== Pseudomonas aeruginosa mltB1 (Soluble and membrane-bound lytic transglycosylase) ==

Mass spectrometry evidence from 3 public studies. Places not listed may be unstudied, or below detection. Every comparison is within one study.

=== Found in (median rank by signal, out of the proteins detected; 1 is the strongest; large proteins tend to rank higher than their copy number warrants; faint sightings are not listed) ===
  cultured cells (Pseudomonas aeruginosa with Pseudomonas phage WCHPA-P1): #1800 of 3400 (1 study)
  cultured cells (Pseudomonas aeruginosa with Pseudomonas phage phiKZ): #1900 of 3300 (1 study)
  cultured cells: #1900 of 3300 (1 study)

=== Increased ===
  transition to carbon starvation (immediately after switch) vs 48 h nitrogen starvation [Pseudomonas aeruginosa UCBPP-PA14 cells in MOPS minimal medium]: 9.4-fold (n=4)
  nutrient-replete growth vs 48 h nitrogen starvation [Pseudomonas aeruginosa UCBPP-PA14 cells in MOPS minimal medium]: 56-fold (n=4)